== Bos taurus LASP1, LIM and SH3 domain protein 1 [Q3B7M5] ==

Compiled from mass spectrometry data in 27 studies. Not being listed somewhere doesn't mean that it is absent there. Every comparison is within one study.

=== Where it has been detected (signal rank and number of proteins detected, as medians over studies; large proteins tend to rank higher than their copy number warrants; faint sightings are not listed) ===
- testis	#130 of 4400 (1 study)
- soft palate epithelial cells (Bos taurus with Foot-and-mouth disease virus)	#100 of 2400 (1 study)
- kidney	#250 of 5200 (1 study)
- endometrial epithelial cells	#150 of 1700 (1 study)
- myoblasts	#310 of 4800 (1 study)
- blastocyst	#210 of 2200 (2 studies, 85 to 340)
- milk somatic cells	#180 of 1500 (1 study)
- MDBK cells	#330 of 3100 (1 study)
- MDBK cells (Bos taurus with Caprine alphaherpesvirus 1)	#350 of 3100 (1 study)
- anterior pituitary	#460 of 3800 (1 study)
- arcuate nucleus	#650 of 4300 (1 study)
- cerebral cortex	#360 of 1200 (1 study)
- rumen epithelium	#650 of 3000 (1 study)
- milk	#270 of 410 (1 study)
- corpus luteum	#640 of 1700 (1 study)
- peripheral blood lymphocytes	#730 of 1900 (1 study)
- vitreous humor	#720 of 1200 (1 study)
- submandibular gland	#1200 of 3100 (1 study)
- granulosa cells	#1700 of 4100 (1 study)
- cumulus cells	#1300 of 2100 (1 study)

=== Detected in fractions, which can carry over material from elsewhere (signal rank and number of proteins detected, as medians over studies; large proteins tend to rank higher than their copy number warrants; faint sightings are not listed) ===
- ovarian medulla, decellularized extracellular matrix	#220 of 2200 (1 study)
- oviduct, decellularized extracellular matrix	#230 of 2500 (1 study)
- ovarian cortex, decellularized extracellular matrix	#210 of 1900 (1 study)
- fetal bovine serum, small extracellular vesicles	#150 of 800 (1 study)
- endometrium, decellularized extracellular matrix	#280 of 1900 (1 study)
- lens cortex, insoluble fraction	#300 of 1200 (1 study)
- uterine fluid, extracellular vesicles	#570 of 2100 (1 study)
- heart, mitochondria	#780 of 3500 (1 study)

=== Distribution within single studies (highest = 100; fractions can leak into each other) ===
- ovarian medulla decellularized extracellular matrix 100, ovarian cortex decellularized extracellular matrix 97, oviduct decellularized extracellular matrix 79, endometrium decellularized extracellular matrix 50

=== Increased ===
- culture medium of knee articular cartilage explants from 1-2-week-old calves; TNFα/IL-6/sIL-6R cytokines vs untreated: 1.6x (n=3)
- culture medium of knee articular cartilage explants from 1-2-week-old calves; dexamethasone vs untreated: 1.8x (n=3)
- pools of 4 in vivo-developed embryos from Holstein donor cows; blastocyst vs 8-12 cell stage: 20x (n=4)

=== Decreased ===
- small extracellular vesicles isolated by ultracentrifugation from foetal bovine serum; heat inactivation after EV depletion vs no heat inactivation: 2.5x (n=3)
- small extracellular vesicles isolated by ultracentrifugation from foetal bovine serum; heat inactivation after EV depletion vs heat inactivation before EV depletion: 1.6x (n=3)

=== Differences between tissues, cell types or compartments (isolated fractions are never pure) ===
- Bos taurus decellularized extracellular matrix; endometrium vs oviduct: 1.5x lower (n=10)